Title: Protein content of adult male mouse hippocampus (control animals from a Cmtr1 conditional knockout study) [1-400 of 8413]

Hippocampi were taken from 10-week-old male control mice and analysed with TMTpro isobaric labelling. These animals are the conditional wild-type counterparts of mice lacking CMTR1 in Emx1-lineage cells, which include forebrain excitatory neurons and astrocytes. CMTR1 is the cap methyltransferase that adds a 2'-O-methyl group to the first transcribed nucleotide of mRNA, converting the cap0 structure into cap1.

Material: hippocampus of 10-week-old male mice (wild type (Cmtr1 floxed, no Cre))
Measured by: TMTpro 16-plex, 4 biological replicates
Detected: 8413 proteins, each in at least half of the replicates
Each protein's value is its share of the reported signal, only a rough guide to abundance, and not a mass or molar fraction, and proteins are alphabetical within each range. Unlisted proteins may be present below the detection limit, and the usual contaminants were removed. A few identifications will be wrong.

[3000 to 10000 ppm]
gene name	accession	protein
Aldoa	P05064	Fructose-bisphosphate aldolase A
Atp1a3	A0A0G2JGX4	Sodium/potassium-transporting ATPase subunit alpha
Atp5f1a	Q03265	ATP synthase F(1) complex subunit alpha, mitochondrial
Atp5f1b	P56480	ATP synthase F(1) complex catalytic subunit beta, mitochondrial
Camk2a	P11798	Calcium/calmodulin-dependent protein kinase type II subunit alpha
Ckb	Q04447	Creatine kinase B-type
Cltc	Q68FD5	Clathrin heavy chain 1
Dnm1	A0A0J9YUN4	Dynamin GTPase
Dpysl2	O08553	Dihydropyrimidinase-related protein 2
Dync1h1	Q9JHU4	Cytoplasmic dynein 1 heavy chain 1
Gapdh	A0A0A0MQF6	Glyceraldehyde-3-phosphate dehydrogenase
Hspa8	P63017	Heat shock cognate 71 kDa protein
Map1a	A2ARP8	Microtubule-associated protein 1A
Map2	A0A668KLC6	Microtubule-associated protein
Nsf	P46460	Vesicle-fusing ATPase
Pkm	P52480	Pyruvate kinase PKM
Sptan1	A3KGU9	Spectrin alpha chain, non-erythrocytic 1
Sptbn1	Q62261	Spectrin beta chain, non-erythrocytic 1
Tuba1a	P68369	Tubulin alpha-1A chain
Tubb2a	Q7TMM9	Tubulin beta-2A chain
Ywhaz	P63101	14-3-3 protein zeta/delta

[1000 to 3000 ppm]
gene	accession	protein name
Aco2	Q99KI0	Aconitate hydratase, mitochondrial
Acta2	P62737	Actin, aortic smooth muscle
Actn1	A1BN54	Alpha actinin 1a
Ahcyl1	Q80SW1	S-adenosylhomocysteine hydrolase-like protein 1
Alb	P07724	Albumin
Ank2	Q8C8R3	Ankyrin-2
Anxa6	P14824	Annexin A6
Ap2a1	P17426	AP-2 complex subunit alpha-1
Ap2b1	Q9DBG3	AP-2 complex subunit beta
Atp1a1	Q8VDN2	Sodium/potassium-transporting ATPase subunit alpha-1
Atp1a2	Q6PIE5	Sodium/potassium-transporting ATPase subunit alpha-2
Atp1b1	P14094	Sodium/potassium-transporting ATPase subunit beta-1
Atp2a2	O55143	Sarcoplasmic/endoplasmic reticulum calcium ATPase 2
Atp2b1	G5E829	Plasma membrane calcium-transporting ATPase 1
Atp5c1	Q8C2Q8	ATP synthase subunit gamma
Atp6v0a1	K3W4T3	V-type proton ATPase subunit a
Atp6v1a	P50516	V-type proton ATPase catalytic subunit A
Atp6v1b2	P62814	V-type proton ATPase subunit B, brain isoform
Atp6v1c1	Q9Z1G3	V-type proton ATPase subunit C 1
Basp1	Q91XV3	Brain acid soluble protein 1
Bsn	O88737	Protein bassoon
Cadps	Q80TJ1	Calcium-dependent secretion activator 1
Calm2	P0DP27	Calmodulin-2
Camk2b	P28652	Calcium/calmodulin-dependent protein kinase type II subunit beta
Cand1	Q6ZQ38	Cullin-associated NEDD8-dissociated protein 1
Cfl1	P18760	Cofilin-1
Ckmt1	P30275	Creatine kinase U-type, mitochondrial
Cnp	P16330	2',3'-cyclic-nucleotide 3'-phosphodiesterase
Cntn1	P12960	Contactin-1
Crmp1	Q6P1J1	Crmp1 protein
Cs	Q9CZU6	Citrate synthase, mitochondrial
Cyfip2	Q5SQX6	Cytoplasmic FMR1-interacting protein 2
Dmxl2	Q8BPN8	DmX-like protein 2
Dnm1l	Q8K1M6	Dynamin-1-like protein
Eef1a1	P10126	Elongation factor 1-alpha 1
Eef2	P58252	Elongation factor 2
Eno1	P17182	Alpha-enolase
Epb41l1	E9PV14	Band 4.1-like protein 1
Fasn	P19096	Fatty acid synthase
Gdi1	P50396	Rab GDP dissociation inhibitor alpha
Gfap	P03995	Glial fibrillary acidic protein
Glud1	P26443	Glutamate dehydrogenase 1, mitochondrial
Glul	P15105	Glutamine synthetase
Gnao1	P18872	Guanine nucleotide-binding protein G(o) subunit alpha
Gnb1	P62874	Guanine nucleotide-binding protein G(I)/G(S)/G(T) subunit beta-1
Got1	P05201	Aspartate aminotransferase, cytoplasmic
Got2	P05202	Aspartate aminotransferase, mitochondrial
Gpd2	Q64521	Glycerol-3-phosphate dehydrogenase, mitochondrial
Gpi	P06745	Glucose-6-phosphate isomerase
Gprin1	Q3UNH4	G protein-regulated inducer of neurite outgrowth 1
Gria2	P23819	Glutamate receptor 2
Hba-a1	Q91VB8	Alpha globin 1
Hbb-bs	A8DUK4	Beta-globin
Hk1	P17710	Hexokinase-1
Hnrnpu	Q8VEK3	Heterogeneous nuclear ribonucleoprotein U
Hsp90aa1	P07901	Heat shock protein HSP 90-alpha
Hsp90ab1	P11499	Heat shock protein HSP 90-beta
Hspa4	Q3U2G2	Heat shock 70 kDa protein 4
Hspa5	P20029	Endoplasmic reticulum chaperone BiP
Hspa9	P38647	Stress-70 protein, mitochondrial
Hspd1	P63038	60 kDa heat shock protein, mitochondrial
Idh3a	A0A1L1STE6	Isocitrate dehydrogenase
Immt	Q8CAQ8	MICOS complex subunit Mic60
Ldhb	P16125	L-lactate dehydrogenase B chain
Macf1	E9PVY8	Microtubule-actin cross-linking factor 1
Map1b	P14873	Microtubule-associated protein 1B
Map6	Q7TSJ2	Microtubule-associated protein 6
Mbp	P04370	Myelin basic protein
Mdh1	P14152	Malate dehydrogenase, cytoplasmic
Mdh2	P08249	Malate dehydrogenase, mitochondrial
Myh10	Q5SV64	Myosin-10
Myo5a	D3YZ62	Unconventional myosin-Va
Ncam1	A0A0A6YY91	Neural cell adhesion molecule 1
Ncdn	Q9Z0E0	Neurochondrin
Nckap1	P28660	Nck-associated protein 1
Ndufs1	Q91VD9	NADH-ubiquinone oxidoreductase 75 kDa subunit, mitochondrial
Nefm	A0A0R4J036	160 kDa neurofilament protein
Npepps	Q11011	Puromycin-sensitive aminopeptidase
Pclo	Q9QYX7	Protein piccolo
Pdha1	P35486	Pyruvate dehydrogenase E1 component subunit alpha, somatic form, mitochondrial
Pfkm	P47857	ATP-dependent 6-phosphofructokinase, muscle type
Pgk1	P09411	Phosphoglycerate kinase 1
Plec	Q9QXS1	Plectin
Ppia	P17742	Peptidyl-prolyl cis-trans isomerase A
Ppp3ca	P63328	Protein phosphatase 3 catalytic subunit alpha
Prkcg	P63318	Protein kinase C gamma type
Pygb	Q8CI94	Glycogen phosphorylase, brain form
Ryr2	E9Q401	Ryanodine receptor 2
Septin7	O55131	Septin-7
Sh3gl2	Q62420	Endophilin-A1
Slc1a2	P43006	Excitatory amino acid transporter 2
Slc25a12	Q8BH59	Electrogenic aspartate/glutamate antiporter SLC25A12, mitochondrial
Slc25a3	Q8VEM8	Solute carrier family 25 member 3
Slc25a4	P48962	ADP/ATP translocase 1
Snap91	Q61548	Clathrin coat assembly protein AP180
Sptb	Q3UGX2	Spectrin beta chain
Sptbn2	Q68FG2	Spectrin beta chain
Stxbp1	O08599	Syntaxin-binding protein 1
Syn1	O88935	Synapsin-1
Syn2	Q64332	Synapsin-2
Syngap1	F6SEU4	Ras/Rap GTPase-activating protein SynGAP
Synj1	D3Z656	Phosphoinositide 5-phosphatase
Syp	Q62277	Synaptophysin
Syt1	P46096	Synaptotagmin-1
Tnr	Q8BYI9	Tenascin-R
Tpm3	D3Z6I8	Tropomyosin alpha-3 chain
Uba1	Q02053	Ubiquitin-like modifier-activating enzyme 1
Uchl1	Q9R0P9	Ubiquitin carboxyl-terminal hydrolase isozyme L1
Uqcrc1	Q9CZ13	Cytochrome b-c1 complex subunit 1, mitochondrial
Vcp	Q01853	Transitional endoplasmic reticulum ATPase
Vdac1	Q60932	Non-selective voltage-gated ion channel VDAC1
Ywhae	P62259	14-3-3 protein epsilon
Ywhag	P61982	14-3-3 protein gamma

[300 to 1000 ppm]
gene	accession	description
Aak1	Q3UHJ0	AP2-associated protein kinase 1
Abat	P61922	4-aminobutyrate aminotransferase, mitochondrial
Acat1	Q8QZT1	Acetyl-CoA acetyltransferase, mitochondrial
Acly	Q3V117	ATP-citrate synthase
Acsl6	Q91WC3	Long-chain-fatty-acid--CoA ligase 6
Actn4	P57780	Alpha-actinin-4
Actr2	P61161	Actin-related protein 2
Actr3	Q99JY9	Actin-related protein 3
Add1	F8WGR0	Alpha-adducin
Add2	Q9QYB8	Beta-adducin
Agap2	Q3UHD9	Arf-GAP with GTPase, ANK repeat and PH domain-containing protein 2
Ak5	Q920P5	Adenylate kinase isoenzyme 5
Akr1a1	Q9JII6	Aldo-keto reductase family 1 member A1
Akr1b1	P45376	Aldo-keto reductase family 1 member B1
Aldh1l1	Q8R0Y6	Cytosolic 10-formyltetrahydrofolate dehydrogenase
Aldh5a1	Q8BWF0	Succinate-semialdehyde dehydrogenase, mitochondrial
Aldh6a1	Q9EQ20	Methylmalonate-semialdehyde/malonate-semialdehyde dehydrogenase [acylating], mitochondrial
Aldoc	P05063	Fructose-bisphosphate aldolase C
Amph	A0A0G2JEG8	Amphiphysin
Ank3	S4R2K9	Ankyrin-3
Ap1b1	O35643	AP-1 complex subunit beta-1
Ap2a2	P17427	AP-2 complex subunit alpha-2
Ap2m1	P84091	AP-2 complex subunit mu
Ap3b2	Q9JME5	AP-3 complex subunit beta-2
Ap3d1	O54774	AP-3 complex subunit delta-1
Arf1	P84078	ADP-ribosylation factor 1
Arpc1a	Q9R0Q6	Actin-related protein 2/3 complex subunit 1A
Arpc2	Q9CVB6	Actin-related protein 2/3 complex subunit 2
Atp2b2	F8WHB1	Calcium-transporting ATPase
Atp2b3	Q0VF55	Calcium-transporting ATPase
Atp5pb	Q9CQQ7	ATP synthase peripheral stalk subunit b, mitochondrial
Atp5po	Q9DB20	ATP synthase peripheral stalk subunit OSCP, mitochondrial
Atp6v0d1	P51863	V-type proton ATPase subunit d 1
Atp6v1e1	P50518	V-type proton ATPase subunit E 1
Atp6v1h	Q8BVE3	V-type proton ATPase subunit H
Atp8a1	P70704	Phospholipid-transporting ATPase IA
Baiap2	Q8BKX1	BAR/IMD domain-containing adapter protein 2
Bcan	Q61361	Brevican core protein
Bdh1	Q80XN0	D-beta-hydroxybutyrate dehydrogenase, mitochondrial
Bin1	O08539	Myc box-dependent-interacting protein 1
Ca2	P00920	Carbonic anhydrase 2
Cacna2d1	O08532	Voltage-dependent calcium channel subunit alpha-2/delta-1
Calb1	P12658	Calbindin
Calb2	Q08331	Calretinin
Calr	P14211	Calreticulin
Camk1d	Q8BW96	Calcium/calmodulin-dependent protein kinase type 1D
Camkv	Q3UHL1	CaM kinase-like vesicle-associated protein
Canx	P35564	Calnexin
Cap1	P40124	Adenylyl cyclase-associated protein 1
Cap2	Q9CYT6	Adenylyl cyclase-associated protein 2
Capza2	P47754	F-actin-capping protein subunit alpha-2
Capzb	P47757	F-actin-capping protein subunit beta
Caskin1	Q6P9K8	Caskin-1
Cct2	P80314	T-complex protein 1 subunit beta
Cct3	P80318	T-complex protein 1 subunit gamma
Cct4	P80315	T-complex protein 1 subunit delta
Cct5	P80316	T-complex protein 1 subunit epsilon
Cct8	P42932	T-complex protein 1 subunit theta
Ckap5	A2AGT5	Cytoskeleton-associated protein 5
Cnksr2	Q80YA9	Connector enhancer of kinase suppressor of ras 2
Cntnap1	O54991	Contactin-associated protein 1
Coro1a	O89053	Coronin-1A
Cox4i1	P19783	Cytochrome c oxidase subunit 4 isoform 1, mitochondrial
Cpne6	Q9Z140	Copine-6
Crym	O54983	Ketimine reductase mu-crystallin
Ctnna2	Q61301	Catenin alpha-2
Cycs	P62897	Cytochrome c, somatic
Dbn1	Q9QXS6	Drebrin
Dctn1	E9Q3M3	Dynactin subunit 1
Ddb1	Q3U1J4	DNA damage-binding protein 1
Ddx5	Q61656	Probable ATP-dependent RNA helicase DDX5
Dlat	Q8BMF4	Dihydrolipoyllysine-residue acetyltransferase component of pyruvate dehydrogenase complex, mitochondrial
Dld	O08749	Dihydrolipoyl dehydrogenase, mitochondrial
Dlg2	A0A338P6J0	Disks large homolog 2
Dlg3	P70175	Disks large homolog 3
Dlg4	Q62108	Disks large homolog 4
Dnajc5	P60904	DnaJ homolog subfamily C member 5
Dnajc6	Q80TZ3	Auxilin
Dpp6	Q80VM5	Dipeptidyl aminopeptidase-like protein 6
Dpysl3	E9PWE8	Dihydropyrimidinase-related protein 3
Dpysl4	A0A0R4J1N0	Dihydropyrimidinase-related protein 4
Dpysl5	Q9EQF6	Dihydropyrimidinase-related protein 5
Dst	S4R1P5	Dystonin
Dync1li1	Q8R1Q8	Cytoplasmic dynein 1 light intermediate chain 1
Eea1	Q8BL66	Early endosome antigen 1
Eef1a2	P62631	Elongation factor 1-alpha 2
Eef1g	Q9D8N0	Elongation factor 1-gamma
Ehd3	Q9QXY6	EH domain-containing protein 3
Eif3a	P23116	Eukaryotic translation initiation factor 3 subunit A
Eif4a2	P10630	Eukaryotic initiation factor 4A-II
Eno2	P17183	Gamma-enolase
Epb41l2	Q80UE5	Band 4.1-like protein 2
Epb41l3	Q9WV92	Band 4.1-like protein 3
Eprs1	Q8CGC7	Bifunctional glutamate/proline--tRNA ligase
Erc2	Q3UHT7	ERC protein 2
Ezr	P26040	Ezrin
Fh	P97807	Fumarate hydratase, mitochondrial
Fscn1	Q61553	Fascin
Gap43	P06837	Neuromodulin
Gda	Q9R111	Guanine deaminase
Gdi2	Q61598	Rab GDP dissociation inhibitor beta
Gls	D3Z7P3	Glutaminase kidney isoform, mitochondrial
Gm20390	E9PZF0	Nucleoside diphosphate kinase
Gm45837	F7D3W5	Phosphodiesterase
Gria1	Q7TNB5	Glutamate receptor
Grin1	A2AI21	Glutamate receptor
Gstm1	P10649	Glutathione S-transferase Mu 1
Gstm5	P48774	Glutathione S-transferase Mu 5
Gstp1	P19157	Glutathione S-transferase P 1
H1-3	P43277	Histone H1.3
H2bc18	Q64525	Histone H2B type 2-B
Hapln1	Q9QUP5	Hyaluronan and proteoglycan link protein 1
Hnrnpa2b1	O88569	Heterogeneous nuclear ribonucleoproteins A2/B1
Hnrnpk	B2M1R6	Heterogeneous nuclear ribonucleoprotein K
Hnrnpl	G5E924	Heterogeneous nuclear ribonucleoprotein L
Homer1	Q9Z2Y3	Homer protein homolog 1
Hpca	P84075	Neuron-specific calcium-binding protein hippocalcin
Hsp90b1	P08113	Endoplasmin
Hspa12a	Q8K0U4	Heat shock 70 kDa protein 12A
Hspa2	P17156	Heat shock-related 70 kDa protein 2
Hspa4l	P48722	Heat shock 70 kDa protein 4L
Hsph1	Q61699	Heat shock protein 105 kDa
Huwe1	Q7TMY8	E3 ubiquitin-protein ligase HUWE1
Icam5	Q60625	Intercellular adhesion molecule 5
Idh3b	Q91VA7	Isocitrate dehydrogenase
Idh3g	P70404	Isocitrate dehydrogenase [NAD] subunit gamma 1, mitochondrial
Ina	P46660	Alpha-internexin
Iqgap2	Q3UQ44	Ras GTPase-activating-like protein IQGAP2
Itpr1	P11881	Inositol 1,4,5-trisphosphate-gated calcium channel ITPR1
Itsn1	E9Q0N0	Intersectin-1
Kalrn	A2CG49	Kalirin
Kif5c	P28738	Kinesin heavy chain isoform 5C
Kpnb1	P70168	Importin subunit beta-1
Kxd1	E9QNP0	60S ribosomal protein L40
Ldha	A0A1B0GSX0	L-lactate dehydrogenase
Lgi1	Q9JIA1	Leucine-rich glioma-inactivated protein 1
Lmnb1	P14733	Lamin-B1
Lrp1	A0A0R4J0I9	Prolow-density lipoprotein receptor-related protein 1
Lrpprc	Q6PB66	Leucine-rich PPR motif-containing protein, mitochondrial
Lrrc7	E9Q6L9	Leucine-rich repeat-containing protein 7
Lsamp	A0A087WP80	Limbic system-associated membrane protein
Map2k1	P31938	Dual specificity mitogen-activated protein kinase kinase 1
Map4	A0A0G2JDN7	Microtubule-associated protein
Mapk1	P63085	Mitogen-activated protein kinase 1
Mapt	A2A5Y6	Microtubule-associated protein
Matr3	Q8K310	Matrin-3
Mink1	G3X9G2	Misshapen-like kinase 1
Mtco2	P00405	Cytochrome c oxidase subunit 2
Myh9	Q8VDD5	Myosin-9
Myo18a	B2RRE2	Myo18a protein
Napb	P28663	Beta-soluble NSF attachment protein
Nbea	Q9EPN1	Neurobeachin
Ncl	P09405	Nucleolin
Ndrg2	Q9QYG0	Protein NDRG2
Ndufa9	A0A0R3P9C8	NADH dehydrogenase [ubiquinone] 1 alpha subcomplex subunit 9, mitochondrial
Ndufs2	Q91WD5	NADH dehydrogenase [ubiquinone] iron-sulfur protein 2, mitochondrial
Ndufv1	Q91YT0	NADH dehydrogenase [ubiquinone] flavoprotein 1, mitochondrial
Nefl	P08551	Neurofilament light polypeptide
Nfasc	E9Q171	Neurofascin
Nptn	P97300	Neuroplastin
Nrcam	Q810U4	Neuronal cell adhesion molecule
Ogdh	Q60597	2-oxoglutarate dehydrogenase complex component E1
Ogdhl	B2RXT3	Oxoglutarate dehydrogenase (succinyl-transferring)
Opa1	P58281	Dynamin-like GTPase OPA1, mitochondrial
Opcml	G5E8G3	Opioid-binding protein/cell adhesion molecule-like
Oxct1	Q9D0K2	Succinyl-CoA:3-ketoacid coenzyme A transferase 1, mitochondrial
Oxr1	Q4KMM3	Oxidation resistance protein 1
P4hb	P09103	Protein disulfide-isomerase
Pacsin1	Q61644	Protein kinase C and casein kinase substrate in neurons protein 1
Pafah1b1	P63005	Platelet-activating factor acetylhydrolase IB subunit beta
Pak1	G5E884	Non-specific serine/threonine protein kinase
Pals2	Q9JLB0	Protein PALS2
Park7	Q99LX0	Parkinson disease protein 7 homolog
Pcx	G5E8R3	Pyruvate carboxylase
Pdcd6ip	Q9WU78	Programmed cell death 6-interacting protein
Pdhb	Q9D051	Pyruvate dehydrogenase E1 component subunit beta, mitochondrial
Pdia3	P27773	Protein disulfide-isomerase A3
Pfkl	P12382	ATP-dependent 6-phosphofructokinase, liver type
Pfkp	Q9WUA3	ATP-dependent 6-phosphofructokinase, platelet type
Pgam1	Q9DBJ1	Phosphoglycerate mutase 1
Pgm1	Q9D0F9	Phosphoglucomutase-1
Pgm2l1	Q8CAA7	Glucose 1,6-bisphosphate synthase
Phgdh	Q61753	D-3-phosphoglycerate dehydrogenase
Pi4ka	E9Q3L2	Phosphatidylinositol 4-kinase alpha
Pitpna	P53810	Phosphatidylinositol transfer protein alpha isoform
Plcb1	Q9Z1B3	1-phosphatidylinositol 4,5-bisphosphate phosphodiesterase beta-1
Plp1	P60202	Myelin proteolipid protein
Pls3	B1AX58	Plastin-3
Plxna1	P70206	Plexin-A1
Plxna4	Q80UG2	Plexin-A4
Ppfia3	P60469	Liprin-alpha-3
Ppme1	Q8BVQ5	Protein phosphatase methylesterase 1
Ppp2cb	P62715	Serine/threonine-protein phosphatase 2A catalytic subunit beta isoform
Ppp2r1a	Q76MZ3	Serine/threonine-protein phosphatase 2A 65 kDa regulatory subunit A alpha isoform
Ppp3r1	Q63810	Calcineurin subunit B type 1
Prdx1	P35700	Peroxiredoxin-1
Prdx6	Q6GT24	Peroxiredoxin-6
Prkcb	P68404	Protein kinase C beta type
Psd3	F6Z9E6	PH and SEC7 domain-containing protein 3
Ptk2b	Q9QVP9	Protein-tyrosine kinase 2-beta
Ptprs	B0V2N1	Receptor-type tyrosine-protein phosphatase S
Ptprz1	B9EKR1	Receptor-type tyrosine-protein phosphatase zeta
Pygm	Q9WUB3	Glycogen phosphorylase, muscle form
Rab1b	Q9D1G1	Ras-related protein Rab-1B
Rab2a	P53994	Ras-related protein Rab-2A
Rab3a	P63011	Ras-related protein Rab-3A
Rap1gds1	E9Q912	Rap1 GTPase-GDP dissociation stimulator 1
Rapgef2	A0A0A6YWG7	Cyclic nucleotide ras GEF
Rasal1	Q9Z268	RasGAP-activating-like protein 1
Rock2	F8VPK5	Rho-associated protein kinase
Rph3a	P47708	Rabphilin-3A
Rtn1	Q8K0T0	Reticulon-1
Rtn3	Q9ES97	Reticulon-3
Rtn4	Q99P72	Reticulon-4
Sdha	Q8K2B3	Succinate dehydrogenase [ubiquinone] flavoprotein subunit, mitochondrial
Sdhb	Q9CQA3	Succinate dehydrogenase [ubiquinone] iron-sulfur subunit, mitochondrial
Septin11	A0A0J9YUL3	Septin
Septin5	Q9Z2Q6	Septin-5
Shank1	D3YZU5	SH3 and multiple ankyrin repeat domains protein 1
Sirpa	P97797	Tyrosine-protein phosphatase non-receptor type substrate 1
Slc12a5	Q91V14	Solute carrier family 12 member 5
Slc1a3	P56564	Excitatory amino acid transporter 1
Slc25a11	Q9CR62	Mitochondrial 2-oxoglutarate/malate carrier protein
Slc25a5	P51881	ADP/ATP translocase 2
Slc3a2	P10852	Amino acid transporter heavy chain SLC3A2
Slc4a4	E9Q8N8	Anion exchange protein
Slc8a2	Q8K596	Sodium/calcium exchanger 2
Snap25	P60879	Synaptosomal-associated protein 25
Snrnp200	Q6P4T2	U5 small nuclear ribonucleoprotein 200 kDa helicase
Sod2	P09671	Superoxide dismutase [Mn], mitochondrial
Srcin1	A0A571BDG0	SRC kinase-signaling inhibitor 1
St13	Q99L47	Hsc70-interacting protein
Stip1	Q60864	Stress-induced-phosphoprotein 1
Stx1b	P61264	Syntaxin-1B
Sucla2	Q9Z2I9	Succinate--CoA ligase [ADP-forming] subunit beta, mitochondrial
Suclg1	Q9WUM5	Succinate--CoA ligase [ADP/GDP-forming] subunit alpha, mitochondrial
Sv2a	Q9JIS5	Synaptic vesicle glycoprotein 2A
Sv2b	Q8BG39	Synaptic vesicle glycoprotein 2B
Syne1	A0A1L1STC6	Nesprin-1
Tcp1	P11983	T-complex protein 1 subunit alpha
Tkt	P40142	Transketolase
Tln2	E9PUM4	Talin-2
Tomm70	Q9CZW5	Mitochondrial import receptor subunit TOM70
Tpi1	P17751	Triosephosphate isomerase
Tpp2	Q64514	Tripeptidyl-peptidase 2
Tuba4a	A0A0A0MQA5	Tubulin alpha chain
Tubb3	Q9ERD7	Tubulin beta-3 chain
Tubb5	P99024	Tubulin beta-5 chain
Tufm	Q8BFR5	Elongation factor Tu, mitochondrial
Ubr4	A2AN08	E3 ubiquitin-protein ligase UBR4
Uqcrc2	Q9DB77	Cytochrome b-c1 complex subunit 2, mitochondrial
Usp5	P56399	Ubiquitin carboxyl-terminal hydrolase 5
Usp9x	Q4FE56	Ubiquitinyl hydrolase 1
Vamp2	B0QZN5	Synaptobrevin-2
Vapa	Q9WV55	Vesicle-associated membrane protein-associated protein A
Vcl	Q64727	Vinculin
Vdac2	Q60930	Non-selective voltage-gated ion channel VDAC2
Vdac3	Q60931	Non-selective voltage-gated ion channel VDAC3
Vim	P20152	Vimentin
Vps13c	Q8BX70	Intermembrane lipid transfer protein VPS13C
Vps35	Q9EQH3	Vacuolar protein sorting-associated protein 35
Vsnl1	P62761	Visinin-like protein 1
Wdr1	O88342	WD repeat-containing protein 1
Wdr7	Q920I9	WD repeat-containing protein 7
Ywhab	Q9CQV8	14-3-3 protein beta/alpha
Ywhah	P68510	14-3-3 protein eta

The most abundant proteins are typical of neural tissue: tubulins, spectrins and MAP2, the neuronal sodium pump subunit Atp1a3, CaMKII alpha, and synaptic vesicle machinery such as dynamin-1, NSF, Munc18-1 (Stxbp1), synapsins and synaptotagmin-1. Astrocyte proteins also rank high, including the glutamate transporter Slc1a2, glutamine synthetase and Atp1a2, reflecting the tissue's mixed neuronal and glial makeup.